== Large ribosomal subunit protein uL11m (CTHT_0031410) in Chaetomium thermophilum ==

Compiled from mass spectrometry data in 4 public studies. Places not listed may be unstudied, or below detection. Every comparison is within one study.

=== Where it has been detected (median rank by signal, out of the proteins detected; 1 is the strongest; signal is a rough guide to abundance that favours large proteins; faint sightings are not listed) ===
* cultured cells	no. 340 of 5000 (1 study)
* mycelium	no. 1600 of 3700 (1 study)

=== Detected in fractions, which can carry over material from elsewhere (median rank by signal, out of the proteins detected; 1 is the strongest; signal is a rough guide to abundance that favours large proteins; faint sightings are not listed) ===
* cultured cells, high-molecular-weight SEC fractions	no. 500 of 3000 (1 study)

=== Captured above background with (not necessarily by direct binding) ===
* SND3-TwinStrep/CCDC47-FLAG pull-down vs wild-type control pull-down, both in the ribosome-pellet fraction [ribosome-pellet fraction of anti-FLAG pull-downs from Chaetomium thermophilum membranes]: 2.4x (n=4)